# MRPL18, Uncharacterized protein in Gallus gallus

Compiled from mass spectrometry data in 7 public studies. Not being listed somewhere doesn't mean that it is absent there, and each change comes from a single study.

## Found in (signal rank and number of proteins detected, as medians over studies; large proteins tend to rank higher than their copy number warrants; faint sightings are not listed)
- chondrogenic micromass culture — no. 1700 of 5900 (1 study)
- midbrain — no. 1700 of 5800 (1 study)
- liver — no. 1900 of 5300 (1 study)
- DT40 cells — no. 2000 of 5100 (2 studies, 1700 to 2400)
- brain — no. 3300 of 6300 (1 study)

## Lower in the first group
- chondrogenic micromass cultures from chicken embryonic limb bud chondroprogenitor cells | day 15 vs day 1 of chondrogenic culture | 1.6× (n=3)
- chondrogenic micromass cultures from chicken embryonic limb bud chondroprogenitor cells | day 6 vs day 1 of chondrogenic culture | 1.9× (n=3)

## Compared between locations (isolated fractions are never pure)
- Gallus gallus embryo cells | migrasomes (trypsin) vs cell body | 2.3× higher (n=2)